## Relative abundance of small molecules in plasma of mice bearing WM47 human melanoma xenografts on a control diet

Plasma was obtained from immunocompromised mice carrying tumours derived from WM47, a BRAF-mutant human melanoma cell line, while the mice were on a standard control diet. Concentrations were measured with a targeted mass spectrometry kit for amino acids, biogenic amines, organic acids, fatty acids and bile acids.

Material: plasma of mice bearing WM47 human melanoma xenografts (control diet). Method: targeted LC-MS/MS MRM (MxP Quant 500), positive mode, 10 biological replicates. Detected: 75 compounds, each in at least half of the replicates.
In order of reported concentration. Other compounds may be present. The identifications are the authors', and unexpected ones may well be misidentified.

- Lactic acid
- Alanine
- Glutamine
- Taurine
- Lysine
- Glycine
- Valine
- Leucine
- Oleic acid
- Threonine
- Succinic acid
- Serine
- Arginine
- Tryptophan
- Isoleucine
- Proline
- Phenylalanine
- Citrulline
- Tyrosine
- Ornithine
- Histidine
- Methionine
- Asparagine
- Cysteine
- Choline
- Hippuric acid
- Betaine
- Glutamic acid
- Linoleic acid
- Cystine
- Indoxyl sulfate
- trans-4-Hydroxyproline
- 2-Aminoadipic acid
- Creatinine
- p-Cresol sulfate
- 2-Aminobutyric acid
- Aspartic acid
- FA 21:1
- DHA
- Arachidonic acid
- cis-Aconitic acid
- Homocysteine
- 1-Methylhistidine
- FA 20:2
- 3-Methylhistidine
- Sarcosine
- beta-Alanine
- Dimethylarginine
- 5-Aminopentanoic acid
- Putrescine
- Kynurenine
- Histamine
- Phenylacetylglycine
- Taurocholic acid
- Methionine sulfoxide
- Proline betaine
- Eicosatrienoic acid
- Tauromuricholic acid
- Homoarginine
- Spermidine
- Serotonin
- SDMA
- Indoleacetic acid
- EPA
- 3-Indolepropionic acid
- GABA
- Taurodeoxycholic acid
- Deoxycholic acid
- Tetradecanedioic acid
- Anserine
- 3-Aminobutyric acid
- Carnosine
- Cholic acid
- Trigonelline
- Taurochenodeoxycholic acid

Lactic acid dominates, followed by alanine, glutamine, taurine and lysine. Carnosine, cholic acid and 3-aminobutyric acid were not detected.